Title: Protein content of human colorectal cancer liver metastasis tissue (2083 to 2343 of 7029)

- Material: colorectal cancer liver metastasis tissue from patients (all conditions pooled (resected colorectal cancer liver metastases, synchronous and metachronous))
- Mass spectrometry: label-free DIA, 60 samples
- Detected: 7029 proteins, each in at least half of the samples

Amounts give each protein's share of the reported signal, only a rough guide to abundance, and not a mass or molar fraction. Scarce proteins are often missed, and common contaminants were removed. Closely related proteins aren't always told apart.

Glucosamine 6-phosphate N-acetyltransferase (GNPNAT1) [Q96EK6]: 68 ppm; Signal recognition particle subunit SRP72 (SRP72) [O76094]: 68 ppm; Eukaryotic translation initiation factor 2A (EIF2A) [Q9BY44]: 68 ppm; Phosphoribosyl pyrophosphate synthase-associated protein 2 (PRPSAP2) [O60256]: 68 ppm; Protein FAM3C (FAM3C) [Q92520]: 68 ppm; SUN domain-containing protein 2 (SUN2) [Q9UH99]: 68 ppm; Pre-mRNA-processing factor 6 (PRPF6) [O94906]: 68 ppm; Citramalyl-CoA lyase, mitochondrial (CLYBL) [Q8N0X4]: 68 ppm; Large proline-rich protein BAG6 (BAG6) [P46379]: 68 ppm; Collagen alpha-1(XV) chain (COL15A1) [P39059]: 68 ppm; Mechanosensitive cation channel TMEM63A (TMEM63A) [O94886]: 68 ppm; 5-oxoprolinase (OPLAH) [O14841]: 68 ppm; Translation initiation factor eIF2B subunit alpha (EIF2B1) [Q14232]: 68 ppm; Secretory carrier-associated membrane protein 3 (SCAMP3) [O14828]: 67 ppm.
Large ribosomal subunit protein uL11m (MRPL11) [Q9Y3B7]: 67 ppm; Alpha-ketoglutarate dehydrogenase component 4 (KGD4) [P82909]: 67 ppm, found in 57 of 60; GTPase IMAP family member 4 (GIMAP4) [Q9NUV9]: 67 ppm; Long-chain fatty acid transport protein 5 (SLC27A5) [Q9Y2P5]: 67 ppm, found in 47 of 60; Diphosphomevalonate decarboxylase (MVD) [P53602]: 67 ppm; Sequestosome-1 (SQSTM1) [Q13501]: 67 ppm; Golgi integral membrane protein 4 (GOLIM4) [O00461]: 67 ppm; Nuclear pore complex protein Nup214 (NUP214) [P35658]: 67 ppm; Long-chain fatty acid transport protein 2 (SLC27A2) [O14975]: 67 ppm, found in 59 of 60; Proteasome subunit beta type-5 (PSMB5) [P28074]: 67 ppm; Solute carrier family 2, facilitated glucose transporter member 3 (SLC2A3/SLC2A14) [P11169]: 67 ppm, found in 57 of 60; Ragulator complex protein LAMTOR1 (LAMTOR1) [Q6IAA8]: 67 ppm; Dr1-associated corepressor (DRAP1) [Q14919]: 67 ppm; Nesprin-2 (SYNE2) [Q8WXH0]: 67 ppm.
Large ribosomal subunit protein bL9m (MRPL9) [Q9BYD2]: 67 ppm; Probable ATP-dependent RNA helicase DDX27 (DDX27) [Q96GQ7]: 67 ppm; Serine protease HTRA1 (HTRA1) [Q92743]: 67 ppm; V-type proton ATPase subunit H (ATP6V1H) [Q9UI12]: 67 ppm; Testis-expressed protein 2 (TEX2) [Q8IWB9]: 67 ppm, found in 50 of 60; Thioredoxin-related transmembrane protein 4 (TMX4) [Q9H1E5]: 67 ppm; E3 ubiquitin-protein ligase TRIM21 (TRIM21) [P19474]: 66 ppm; U4/U6 small nuclear ribonucleoprotein Prp4 (PRPF4) [O43172]: 66 ppm; Sorbin and SH3 domain-containing protein 2 (SORBS2) [O94875]: 66 ppm, found in 58 of 60; Immunoglobulin lambda variable 3-25 (IGLV3-25) [P01717]: 66 ppm; Signal recognition particle receptor subunit alpha (SRPRA) [P08240]: 66 ppm; Glycerol-3-phosphate dehydrogenase [NAD(+)], cytoplasmic (GPD1) [P21695]: 66 ppm, found in 55 of 60; Transmembrane protein 160 (TMEM160) [Q9NX00]: 66 ppm; N-alpha-acetyltransferase 15, NatA auxiliary subunit (NAA15) [Q9BXJ9]: 66 ppm.
Phospholipase A-2-activating protein (PLAA) [Q9Y263]: 66 ppm; Lysosomal acid phosphatase (ACP2) [P11117]: 66 ppm; tRNA methyltransferase 10 homolog C (TRMT10C) [Q7L0Y3]: 66 ppm; GrpE protein homolog 1, mitochondrial (GRPEL1) [Q9HAV7]: 66 ppm; NADH dehydrogenase [ubiquinone] iron-sulfur protein 5 (NDUFS5) [O43920]: 66 ppm, found in 59 of 60; Phosphomevalonate kinase (PMVK) [Q15126]: 66 ppm; Cold shock domain-containing protein E1 (CSDE1) [O75534]: 66 ppm; Presequence protease, mitochondrial (PITRM1) [Q5JRX3]: 66 ppm; NEDD8-activating enzyme E1 catalytic subunit (UBA3) [Q8TBC4]: 66 ppm; Dipeptidyl peptidase 8 (DPP8) [Q6V1X1]: 66 ppm, found in 59 of 60; Y-box-binding protein 3 (YBX3) [P16989]: 66 ppm, found in 58 of 60; Lysophospholipase-like protein 1 (LYPLAL1) [Q5VWZ2]: 66 ppm; Immunoglobulin heavy variable 4-28 (IGHV4-28) [A0A0C4DH34]: 66 ppm; NADH dehydrogenase [ubiquinone] 1 beta subcomplex subunit 9 (NDUFB9) [Q9Y6M9]: 66 ppm.
CD81 antigen (CD81) [P60033]: 66 ppm, found in 58 of 60; Tyrosine-protein kinase SYK (SYK) [P43405]: 66 ppm; Normal mucosa of esophagus-specific gene 1 protein (NMES1) [Q9C002]: 66 ppm, found in 58 of 60; [Pyruvate dehydrogenase (acetyl-transferring)] kinase isozyme 3, mitochondrial (PDK3) [Q15120]: 66 ppm; Caspase-3 (CASP3) [P42574]: 66 ppm; Sorting nexin-6 (SNX6) [Q9UNH7]: 65 ppm; Selenoprotein H (SELENOH) [Q8IZQ5]: 65 ppm; SH3 domain-binding protein 1 (SH3BP1/BARGIN) [Q9Y3L3]: 65 ppm; Prefoldin subunit 3 (VBP1) [P61758]: 65 ppm; Thioredoxin reductase 2, mitochondrial (TXNRD2) [Q9NNW7]: 65 ppm; Collagen triple helix repeat-containing protein 1 (CTHRC1) [Q96CG8]: 65 ppm, found in 57 of 60; BRO1 domain-containing protein BROX (BROX) [Q5VW32]: 65 ppm; Protein kish-A (TMEM167A) [Q8TBQ9]: 65 ppm; Glutaredoxin-related protein 5, mitochondrial (GLRX5) [Q86SX6]: 65 ppm, found in 58 of 60.
Opioid growth factor receptor (OGFR) [Q9NZT2]: 65 ppm; Protein cholesin (CHLSN) [Q9BRJ6]: 65 ppm; Isoamyl acetate-hydrolyzing esterase 1 homolog (IAH1) [Q2TAA2]: 65 ppm; 2-Hydroxyacid oxidase 1 (HAO1) [Q9UJM8]: 65 ppm, found in 50 of 60; Serine palmitoyltransferase 1 (SPTLC1) [O15269]: 65 ppm; Phospholipid scramblase 1 (PLSCR1) [O15162]: 65 ppm, found in 58 of 60; Golgi-resident adenosine 3',5'-bisphosphate 3'-phosphatase (BPNT2) [Q9NX62]: 65 ppm; Coatomer subunit gamma-2 (COPG2) [Q9UBF2]: 65 ppm; LIM domain and actin-binding protein 1 (LIMA1) [Q9UHB6]: 65 ppm; NAD-dependent protein deacylase sirtuin-5, mitochondrial (SIRT5) [Q9NXA8]: 65 ppm; Glycogen [starch] synthase, muscle (GYS1) [P13807]: 65 ppm; Pre-mRNA-processing factor 39 (PRPF39) [Q86UA1]: 65 ppm; Ubiquitin carboxyl-terminal hydrolase 39 (USP39) [Q53GS9]: 65 ppm; Lipopolysaccharide-responsive and beige-like anchor protein (LRBA) [P50851]: 64 ppm.
Adapter molecule crk (CRK) [P46108]: 64 ppm; L-amino-acid oxidase (IL4I1) [Q96RQ9]: 64 ppm, found in 59 of 60; Serine/arginine-rich splicing factor 5 (SRSF5) [Q13243]: 64 ppm, found in 59 of 60; Treacle protein (TCOF1) [Q13428]: 64 ppm; Multifunctional methyltransferase subunit TRM112-like protein (TRMT112) [Q9UI30]: 64 ppm; GTP-binding protein Rheb (RHEB) [Q15382]: 64 ppm; Laminin subunit beta-3 (LAMB3) [Q13751]: 64 ppm, found in 56 of 60; GMP reductase 2 (GMPR2) [Q9P2T1]: 64 ppm; Glutathione S-transferase theta-1 (GSTT1) [P30711]: 64 ppm, found in 57 of 60; Glycerol-3-phosphate phosphatase (PGP) [A6NDG6]: 64 ppm; Plasma serine protease inhibitor (SERPINA5) [P05154]: 64 ppm; Structural maintenance of chromosomes protein 1A (SMC1A) [Q14683]: 64 ppm; Acetyl-coenzyme A synthetase 2-like, mitochondrial (ACSS1) [Q9NUB1]: 64 ppm; Threonine--tRNA ligase, mitochondrial (TARS2) [Q9BW92]: 64 ppm.
RNA-binding protein FXR1 (FXR1) [P51114]: 64 ppm; 17-beta-hydroxysteroid dehydrogenase type 6 (HSD17B6) [O14756]: 64 ppm, found in 49 of 60; Nuclear pore membrane glycoprotein 210 (NUP210) [Q8TEM1]: 64 ppm, found in 59 of 60; Cytochrome c oxidase subunit 1 (MT-CO1) [P00395]: 64 ppm, found in 55 of 60; HCLS1-binding protein 3 (HS1BP3) [Q53T59]: 64 ppm; Arpin (ARPIN) [Q7Z6K5]: 64 ppm, found in 57 of 60; UBX domain-containing protein 4 (UBXN4) [Q92575]: 64 ppm; Protein scribble homolog (SCRIB) [Q14160]: 64 ppm; DCC-interacting protein 13-alpha (APPL1) [Q9UKG1]: 64 ppm; NADH dehydrogenase [ubiquinone] 1 alpha subcomplex subunit 2 (NDUFA2) [O43678]: 63 ppm; Coagulation factor X (F10) [P00742]: 63 ppm, found in 59 of 60; Antiviral innate immune response receptor RIG-I (RIGI) [O95786]: 63 ppm; Amidophosphoribosyltransferase (PPAT) [Q06203]: 63 ppm; Endoplasmic reticulum transmembrane helix translocase (ATP13A1) [Q9HD20]: 63 ppm.
Target of Myb1 membrane trafficking protein (TOM1) [O60784]: 63 ppm; Stromal membrane-associated protein 1 (SMAP1) [Q8IYB5]: 63 ppm; Protein-arginine deiminase type-4 (PADI4) [Q9UM07]: 63 ppm, found in 52 of 60; Nuclear pore complex protein Nup160 (NUP160) [Q12769]: 63 ppm; AP-3 complex subunit mu-1 (AP3M1) [Q9Y2T2]: 63 ppm; Sigma non-opioid intracellular receptor 1 (SIGMAR1) [Q99720]: 63 ppm; DNA-directed RNA polymerases I, II, and III subunit RPABC3 (POLR2H) [P52434]: 63 ppm; Galectin-10 (CLC) [Q05315]: 63 ppm, found in 59 of 60; La-related protein 1 (LARP1) [Q6PKG0]: 63 ppm; Peptidyl-prolyl cis-trans isomerase NIMA-interacting 4 (PIN4) [Q9Y237]: 63 ppm, found in 59 of 60; Double-strand break repair protein MRE11 (MRE11) [P49959]: 63 ppm; Immunoglobulin lambda variable 3-9 (IGLV3-9) [A0A075B6K5]: 63 ppm, found in 56 of 60; U4/U6 small nuclear ribonucleoprotein Prp31 (PRPF31) [Q8WWY3]: 63 ppm; Arylsulfatase L (ARSL) [P51690]: 63 ppm, found in 57 of 60.
Protein FAM3D (FAM3D) [Q96BQ1]: 62 ppm, found in 54 of 60; FERM, ARHGEF and pleckstrin domain-containing protein 1 (FARP1) [Q9Y4F1]: 62 ppm; Ataxin-10 (ATXN10) [Q9UBB4]: 62 ppm; Endoglin (ENG) [P17813]: 62 ppm; Polymerase delta-interacting protein 2 (POLDIP2) [Q9Y2S7]: 62 ppm; U2 small nuclear ribonucleoprotein B'' (SNRPB2) [P08579]: 62 ppm; Zinc transporter 7 (SLC30A7) [Q8NEW0]: 62 ppm; V-type proton ATPase subunit S1 (ATP6AP1) [Q15904]: 62 ppm; ATP-dependent 6-phosphofructokinase, muscle type (PFKM) [P08237]: 62 ppm; Filamin-binding LIM protein 1 (FBLIM1) [Q8WUP2]: 62 ppm, found in 59 of 60; Regulator of microtubule dynamics protein 1 (RMDN1) [Q96DB5]: 62 ppm; LEM domain-containing protein 2 (LEMD2) [Q8NC56]: 62 ppm; Podocalyxin (PODXL) [O00592]: 62 ppm; Translocation protein SEC63 homolog (SEC63) [Q9UGP8]: 62 ppm.
U2 snRNP-associated SURP motif-containing protein (U2SURP) [O15042]: 62 ppm; Tumor necrosis factor ligand superfamily member 13B (TNFSF13B) [Q9Y275]: 62 ppm, found in 59 of 60; Casein kinase I isoform alpha (CSNK1A1/CSNK1A1L) [P48729]: 62 ppm; Lariat debranching enzyme (DBR1) [Q9UK59]: 62 ppm; Golgi apparatus protein 1 (GLG1) [Q92896]: 62 ppm; Receptor expression-enhancing protein 6 (REEP6) [Q96HR9]: 62 ppm, found in 59 of 60; UPF0696 protein C11orf68 (C11orf68) [Q9H3H3]: 62 ppm; Small ribosomal subunit protein uS11m (MRPS11) [P82912]: 61 ppm; Nuclear pore complex protein Nup133 (NUP133) [Q8WUM0]: 61 ppm; E3 ubiquitin-protein ligase UBR4 (UBR4) [Q5T4S7]: 61 ppm; Cystathionine gamma-lyase (CTH) [P32929]: 61 ppm, found in 58 of 60; Splicing factor 3A subunit 3 (SF3A3) [Q12874]: 61 ppm; Thimet oligopeptidase (THOP1) [P52888]: 61 ppm; Cytoplasmic dynein 1 light intermediate chain 1 (DYNC1LI1) [Q9Y6G9]: 61 ppm.
RUN and FYVE domain-containing protein 1 (RUFY1) [Q96T51]: 61 ppm; Protein disulfide-isomerase TMX3 (TMX3) [Q96JJ7]: 61 ppm; Copper chaperone for superoxide dismutase (CCS) [O14618]: 61 ppm; Probable ATP-dependent RNA helicase DDX23 (DDX23) [Q9BUQ8]: 61 ppm; Pituitary tumor-transforming gene 1 protein-interacting protein (PTTG1IP) [P53801]: 61 ppm, found in 58 of 60; Dehydrogenase/reductase SDR family member 7B (DHRS7B) [Q6IAN0]: 61 ppm; N-acetylgalactosaminyltransferase 7 (GALNT7) [Q86SF2]: 61 ppm, found in 58 of 60; 5'-nucleotidase (NT5E) [P21589]: 61 ppm; Suppressor of tumorigenicity 14 protein (ST14) [Q9Y5Y6]: 61 ppm, found in 56 of 60; SWI/SNF complex subunit SMARCC2 (SMARCC2) [Q8TAQ2]: 61 ppm; U6 snRNA-associated Sm-like protein LSm7 (LSM7) [Q9UK45]: 61 ppm; Rho GTPase-activating protein 17 (ARHGAP17) [Q68EM7]: 61 ppm; Large ribosomal subunit protein mL39 (MRPL39) [Q9NYK5]: 61 ppm; N-alpha-acetyltransferase 50 (NAA50) [Q9GZZ1]: 61 ppm.
Cytochrome c oxidase assembly protein COX20, mitochondrial (COX20) [Q5RI15]: 61 ppm; Integrin alpha-X (ITGAX) [P20702]: 61 ppm; Mannose-1-phosphate guanylyltransferase regulatory subunit alpha (GMPPA) [Q96IJ6]: 61 ppm; Mitochondrial carrier homolog 1 (MTCH1) [Q9NZJ7]: 61 ppm; Ribonuclease T2 (RNASET2) [O00584]: 61 ppm; Cingulin (CGN) [Q9P2M7]: 61 ppm, found in 58 of 60; Serine/threonine-protein phosphatase 4 catalytic subunit (PPP4C) [P60510]: 61 ppm; Prostasin (PRSS8) [Q16651]: 60 ppm, found in 53 of 60; Immunoglobulin kappa variable 2-28 (IGKV2-28/IGKV2D-28) [A0A075B6P5]: 60 ppm, found in 58 of 60; Charged multivesicular body protein 1b (CHMP1B) [Q7LBR1]: 60 ppm; Uracil-DNA glycosylase (UNG) [P13051]: 60 ppm, found in 57 of 60; Ganglioside GM2 activator (GM2A) [P17900]: 60 ppm; Inactive tyrosine-protein kinase 7 (PTK7) [Q13308]: 60 ppm; Ras-related protein Rab-27A (RAB27A) [P51159]: 60 ppm.
NADH dehydrogenase [ubiquinone] iron-sulfur protein 4, mitochondrial (NDUFS4) [O43181]: 60 ppm; Large ribosomal subunit protein mL50 (MRPL50) [Q8N5N7]: 60 ppm, found in 59 of 60; Leucine-rich repeat flightless-interacting protein 1 (LRRFIP1) [Q32MZ4]: 60 ppm; Scavenger receptor class B member 1 (SCARB1) [Q8WTV0]: 60 ppm, found in 59 of 60; Monofunctional C1-tetrahydrofolate synthase, mitochondrial (MTHFD1L) [Q6UB35]: 60 ppm, found in 59 of 60; 3-ketodihydrosphingosine reductase (KDSR) [Q06136]: 60 ppm; Pleckstrin (PLEK) [P08567]: 60 ppm, found in 59 of 60; 2-oxoisovalerate dehydrogenase subunit beta, mitochondrial (BCKDHB) [P21953]: 60 ppm, found in 55 of 60; Charged multivesicular body protein 5 (CHMP5) [Q9NZZ3]: 59 ppm, found in 58 of 60; Tight junction protein 1 (TJP1) [Q07157]: 59 ppm; Mitochondrial antiviral-signaling protein (MAVS) [Q7Z434]: 59 ppm, found in 59 of 60; [F-actin]-monooxygenase MICAL1 (MICAL1) [Q8TDZ2]: 59 ppm; Double-strand-break repair protein rad21 homolog (RAD21) [O60216]: 59 ppm; Exocyst complex component 4 (EXOC4) [Q96A65]: 59 ppm.
Polypeptide N-acetylgalactosaminyltransferase 2 (GALNT2) [Q10471]: 59 ppm; Selenide, water dikinase 1 (SEPHS1) [P49903]: 59 ppm; Acetyl-CoA carboxylase 1 (ACACA) [Q13085]: 59 ppm; Serine/threonine-protein phosphatase 2A catalytic subunit alpha isoform (PPP2CA) [P67775]: 59 ppm, found in 49 of 60; Partner of Y14 and mago (PYM1) [Q9BRP8]: 59 ppm, found in 57 of 60; Ribonucleoprotein PTB-binding 1 (RAVER1) [Q8IY67]: 59 ppm, found in 58 of 60; 17S U2 SnRNP complex component HTATSF1 (HTATSF1) [O43719]: 59 ppm; Claudin-1 (CLDN1) [O95832]: 59 ppm, found in 53 of 60; Cell division cycle and apoptosis regulator protein 1 (CCAR1) [Q8IX12]: 59 ppm; Epidermal growth factor receptor substrate 15 (EPS15) [P42566]: 59 ppm; Tyrosine--tRNA ligase, mitochondrial (YARS2) [Q9Y2Z4]: 59 ppm; Synaptosomal-associated protein 23 (SNAP23) [O00161]: 59 ppm; EGF-containing fibulin-like extracellular matrix protein 2 (EFEMP2) [O95967]: 59 ppm; Immunoglobulin lambda variable 3-19 (IGLV3-19) [P01714]: 59 ppm.
Guanine deaminase (GDA) [Q9Y2T3]: 59 ppm, found in 58 of 60; Small acidic protein (SMAP) [O00193]: 59 ppm, found in 57 of 60; Switch-associated protein 70 (SWAP70) [Q9UH65]: 59 ppm; ER membrane protein complex subunit 3 (EMC3) [Q9P0I2]: 59 ppm; Glutamate-rich WD repeat-containing protein 1 (GRWD1) [Q9BQ67]: 59 ppm; AMP deaminase 2 (AMPD2) [Q01433]: 58 ppm; Core-binding factor subunit beta (CBFB) [Q13951]: 58 ppm; Nuclear cap-binding protein subunit 2 (NCBP2) [P52298]: 58 ppm; Low affinity immunoglobulin gamma Fc region receptor III-A (FCGR3A/FCGR3B) [P08637]: 58 ppm; Synaptobrevin homolog YKT6 (YKT6) [O15498]: 58 ppm; Superkiller complex protein 8 (SKIC8) [Q9GZS3]: 58 ppm; Protein DDI1 homolog 2 (DDI2) [Q5TDH0]: 58 ppm; Putative heat shock protein HSP 90-beta 2 (HSP90AB2P) [Q58FF8]: 58 ppm, found in 35 of 60; Unconventional myosin-XVIIIa (MYO18A) [Q92614]: 58 ppm.
Lysosomal acid glucosylceramidase (GBA1) [P04062]: 58 ppm; Septin-1 (SEPTIN1) [Q8WYJ6]: 58 ppm, found in 58 of 60; PALM2-AKAP2 fusion protein (PALM2AKAP2) [Q9Y2D5]: 58 ppm, found in 55 of 60; Inositol 1,4,5-trisphosphate-gated calcium channel ITPR3 (ITPR3) [Q14573]: 58 ppm; Putative glutathione hydrolase 3 proenzyme (GGT3P/GGT1) [A6NGU5]: 58 ppm, found in 58 of 60; Methylosome subunit pICln (CLNS1A) [P54105]: 58 ppm; Peptidyl-prolyl cis-trans isomerase FKBP11 (FKBP11) [Q9NYL4]: 58 ppm; Small ribosomal subunit protein mS34 (MRPS34) [P82930]: 58 ppm; NudC domain-containing protein 1 (NUDCD1) [Q96RS6]: 58 ppm; COP9 signalosome complex subunit 2 (COPS2) [P61201]: 58 ppm; Protein Niban 1 (NIBAN1) [Q9BZQ8]: 58 ppm; RNA transcription, translation and transport factor protein (RTRAF) [Q9Y224]: 58 ppm; Cleavage stimulation factor subunit 3 (CSTF3) [Q12996]: 58 ppm; Ribosome biogenesis protein BOP1 (BOP1) [Q14137]: 58 ppm.
Serine/threonine-protein phosphatase 5 (PPP5C) [P53041]: 58 ppm; Large ribosomal subunit protein uL24m (MRPL24) [Q96A35]: 58 ppm, found in 59 of 60; Large ribosomal subunit protein mL49 (MRPL49) [Q13405]: 58 ppm; Polyadenylate-binding protein-interacting protein 1 (PAIP1) [Q9H074]: 58 ppm; Caveolin-1 (CAV1) [Q03135]: 58 ppm, found in 59 of 60; Pre-mRNA-splicing factor ATP-dependent RNA helicase DHX16 (DHX16) [O60231]: 58 ppm; Protein SCO1 homolog, mitochondrial (SCO1) [O75880]: 57 ppm; DNA replication licensing factor MCM2 (MCM2) [P49736]: 57 ppm, found in 59 of 60; Interferon-induced GTP-binding protein Mx1 (MX1) [P20591]: 57 ppm, found in 58 of 60; Matrilysin (MMP7) [P09237]: 57 ppm, found in 53 of 60; Ragulator complex protein LAMTOR2 (LAMTOR2) [Q9Y2Q5]: 57 ppm; Ubiquitin-like protein 5 (UBL5) [Q9BZL1]: 57 ppm, found in 59 of 60; Pyruvate dehydrogenase protein X component, mitochondrial (PDHX) [O00330]: 57 ppm; COP9 signalosome complex subunit 6 (COPS6) [Q7L5N1]: 57 ppm.
Cell surface glycoprotein MUC18 (MCAM) [P43121]: 57 ppm; 2'-5'-oligoadenylate synthase 2 (OAS2) [P29728]: 57 ppm, found in 57 of 60; Sialate O-acetylesterase (SIAE) [Q9HAT2]: 57 ppm; Calcineurin B homologous protein 1 (CHP1) [Q99653]: 57 ppm; Nuclear pore complex protein Nup155 (NUP155) [O75694]: 57 ppm; WASH complex subunit 5 (WASHC5) [Q12768]: 57 ppm; Inactive ubiquitin thioesterase OTULINL (OTULINL) [Q9NUU6]: 57 ppm; Exportin-7 (XPO7) [Q9UIA9]: 57 ppm; Dysferlin (DYSF) [O75923]: 57 ppm.